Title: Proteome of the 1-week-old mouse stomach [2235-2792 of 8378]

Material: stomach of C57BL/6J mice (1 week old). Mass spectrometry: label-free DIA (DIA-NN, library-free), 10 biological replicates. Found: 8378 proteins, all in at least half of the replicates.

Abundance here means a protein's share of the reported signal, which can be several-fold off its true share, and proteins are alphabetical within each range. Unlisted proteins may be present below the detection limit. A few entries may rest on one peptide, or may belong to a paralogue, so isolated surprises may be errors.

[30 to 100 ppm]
- Aacs
- Aak1
- Abcb9
- Abhd16a
- Abi3bp
- Acap2
- Acbd3
- Acot3
- Acot8
- Acp2
- Acp6
- Adi1
- Adipoq
- Afdn
- Ag2
- Agl
- Ago2
- Agpat3
- Agps
- Agrn
- Ahcyl2
- Aip
- Akr1c19
- Akr1c6
- Aldh5a1
- Aldoart1
- Alg2
- Alg5
- Anapc2
- Angptl2
- Ank2
- Ank3
- Ap3d1
- Ap3m1
- Ap3s1
- Apip
- Aqp1
- Aqp3
- Aqr
- Arfgap2
- Arg1
- Arglu1
- Arhgef1
- Arhgef28
- Arl8a
- Atad1
- Atg3
- Atp13a1
- Atp6v0c
- Atp6v1c1
- Atp6v1d
- Atp6v1f
- Atp6v1h
- Atrip
- Bace2
- Bak1
- Baz1b
- Bbs1
- BC034090
- Bcas2
- Bckdha
- Bcl7c
- Bles03
- Bola1
- Bola2
- Brwd3
- Cab39l
- Cacna2d1
- Calm4
- Calml3
- Camk1
- Capns2
- Cartpt
- Cbr4
- Ccdc25
- Ccdc47
- Ccdc6
- Cct6b
- Cd151
- Cd93
- Cdc23
- Cdk2ap1
- Cdsn
- Cenpv
- Cert1
- Ces1c
- Cfdp1
- Cggbp1
- Cgn
- Chchd4
- Chmp2b
- Chtop
- Cisd2
- Ckap5
- Clec3b
- Clptm1
- Cluh
- Cnih4
- Cnpy4
- Coa3
- Coasy
- Col17a1
- Col24a1
- Col6a5
- Commd2
- Commd9
- Cops7a
- Cops8
- Coq6
- Coq9
- Cpd
- Cpq
- Cpsf3
- Cpsf7
- Creb1
- Cryab
- Cstf1
- Cstf2
- Ctsh
- Cul1
- Cul3
- Cul4a
- Cul5
- Cux1
- Cxadr
- Cyp2c55
- Dab2
- Dapl1
- Dcpp3
- Dctn6
- Dcun1d1
- Ddx42
- Decr2
- Derl1
- Dhrs7
- Dnaja3
- Dnajc11
- Dnmt1
- Dock7
- Dpm3
- Dpysl5
- Dr1
- Dsc1
- Dsc2
- Dtna
- Dtymk
- Dync2i1
- Ebp
- Echdc1
- Echdc2
- Ecpas
- Edc4
- Eea1
- Eed
- Efemp2
- Ei24
- Eif1a
- Elp3
- Emc2
- Emc7
- Emc8
- Ensa
- Entpd2
- Ephb3
- Erap1
- Erlin1
- Espl1
- Faf1
- Fam3d
- Fam83b
- Fblim1
- Fbln2
- Fdx1
- Fgb
- Flii
- Fmod
- Fnta
- Frem2
- Fryl
- Fundc2
- Fzd7
- Gaa
- Gal3st2
- Galm
- Gbp5
- Gc
- Gclm
- Gde1
- Gdpd1
- Ggt5
- Ggt6
- Git1
- Gja3
- Glrx5
- Gls
- Glyr1
- Gm10358
- Gm5771
- Gm6569
- Gm884
- Gnb4
- Gnpda1
- Gns
- Golga4
- Gpx8
- Gsdmc
- Gsdmd
- Gstt2
- Gucy1b1
- H2ac20/Hist2h2aa1
- Hagh
- Hck
- Hdgfl2
- Hexa
- Hic2
- Hmox2
- Hnrnph3
- Hsd17b8
- Hspa4l
- Hspb7
- Iah1
- Ier3ip1
- Igbp1
- Igfbp7
- Ik
- Ikbip
- Ilvbl
- Ina
- Inpp5a
- Ipo4
- Irf2bp2
- Itga3
- Itga7
- Itgb3
- Itgb4
- Itgb5
- Itpa
- Itpr1
- Iyd
- Jpt2
- Khdrbs3
- Kif13b
- Kif2a
- Klc1
- Klc4
- Klk1
- Krt17
- Kyat3
- L1cam
- Lad1
- Larp7
- Lnpep
- Lrp2
- Lrrc8b
- Lsm14a
- Luc7l3
- Malt1
- Man2a1
- Man2b1
- Man2c1
- Map2k2
- Mapkapk2
- Mapre2
- Mapt
- Mcrip1
- Mest
- Mettl26
- Mettl7a1
- Mfsd10
- Mmut
- Mov10
- Mrpl43
- Mrpl9
- Mrps16
- Mrps34
- Msmo1
- Mt1
- Mtnd4
- Mtx2
- Mxra7
- Myo18a
- Myo3b
- Mzb1
- Nae1
- Nagk
- Napg
- Ncald
- Nck1
- Nck2
- Necap2
- Nes
- Nfib
- Nfu1
- Nhlrc2
- Nif3l1
- Nipsnap3b
- Nmes1
- Npepl1
- Npl
- Nploc4
- Npr2
- Nrm
- Nt5c2
- Nt5c3a
- Nt5c3b
- Nt5e
- Nudt16l1
- Nudt5
- Numb
- Nup98
- Nxf1
- Nxn
- Opa1
- Or52z14
- Osgep
- Palm
- Pals2
- Paox
- Pbdc1
- Pccb
- Pcolce
- Pdcl3
- Pde6b
- Pdhx
- Pdk2
- Pdk3
- Pecr
- Pef1
- Pex19
- Pfkfb2
- Pgap1
- Pgm3
- Pkn1
- Pkn2
- Pla2g4a
- Plaa
- Plbd2
- Plcb3
- Plod1
- Plod3
- Plscr3
- Pmpca
- Pnn
- Pnpo
- Pofut2
- Polr2b
- Polr2e
- Polr2f
- Polr3f
- Pon2
- Pon3
- Ppa2
- Ppm1b
- Ppp1cc
- Ppp3r1
- Ppp6c
- Ppp6r3
- Prc1
- Prcp
- Prkg1
- Prpf3
- Prrc2c
- Psmf1
- Psmg1
- Psmg2
- Ptges2
- Ptk2
- Ptp4a1
- Pus7
- Pxdn
- Pygl
- Rab22a
- Rab23
- Rab25
- Rab27a
- Rab3b
- Rab8b
- Rabac1
- Ranbp2
- Rap2c
- Rbfox2
- Rbm25
- Rbp3
- Rcn2
- Rdh11
- Rdh12
- Rfk
- Rhot1
- Rnase4
- Rpa1
- Rpa2
- Rragc
- Rufy1
- Rwdd1
- S100a4
- Sar1a
- Scel
- Scgn
- Scpep1
- Scrib
- Sdc1
- Sec24b
- Selenoh
- Septin10
- Septin5
- Serpina3n
- Serpina6
- Serpinb8
- Serpinf1
- Serpinf2
- Sf3b5
- Sgpl1
- Sh3glb1
- Sigmar1
- Slc16a1
- Slc25a22
- Slc27a4
- Slc44a1
- Slc44a3
- Slc7a5
- Smap1
- Smarce1
- Smchd1
- Snrpb2
- Sntb1
- Snx18
- Snx9
- Sorbs3
- Spryd4
- Srp14
- Srp68
- Srpk1
- Srsf11
- Srsf4
- Stag2
- Stat3
- Stat5b
- Stbd1
- Stfa1
- Stk39
- Stk4
- Strn
- Strn3
- Sts
- Stx4
- Stxbp1
- Sugt1
- Sult1b1
- Sult1d1
- Supt4h1a/Supt4h1b
- Sycn
- Syngr2
- Sytl1
- Tbl2
- Tcaf2
- Thbd
- Thumpd1
- Thy1
- Thyn1
- Timm10
- Timm44
- Timm8b
- Timm9
- Tiprl
- Tjp2
- Tlcd3a
- Tln2
- Tmem167a
- Tmem214
- Tmx2
- Tnpo2
- Tollip
- Tom1
- Tom1l2
- Tomm34
- Tomm40
- Tor1aip1
- Tra2a
- Trim25
- Trmt112
- Trnt1
- Tsc22d4
- Ttbk1
- Tubb3
- Txlna
- Uap1l1
- Uba3
- Uba6
- Ube2a
- Ube2h
- Ube2r2
- Ubl4a
- Ubr4
- Uckl1
- Uevld
- Ufl1
- Unc45a
- Urod
- Usp10
- Usp15
- Usp4
- Usp9x
- Vwa8
- Wbp11
- Wdr77
- Wfdc18
- Wls
- Xrcc5
- Yes1
- Zcchc8
- Zranb2

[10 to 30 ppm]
- Cd109
- Cdk11b
- Copz2
- Cracdl
- Dnajc7
- Dock1
- Drap1
- Fkbp8
- Flot1
- Gga1
- Gimap4
- Golga2
- Gstz1
- Guk1
- Gusb
- Hdhd3
- Hspbp1
- Lamtor5
- Lancl1
- Lman2l
- Lpar1
- Lss
- Map4k4
- Mecp2
- Mien1
- Mrpl38
- Mtrex
- Mvk
- Nedd4l
- Nudcd2
- Ogt
- Pafah2
- Pelp1
- Pigs
- Rbm17
- Rbms2
- Rdh14
- Sbspon
- Slirp
- Smarcb1
- Snap29
- Stx7
- Sult2b1
- Trappc4
- Vil1
- Vkorc1l1
- Wdr82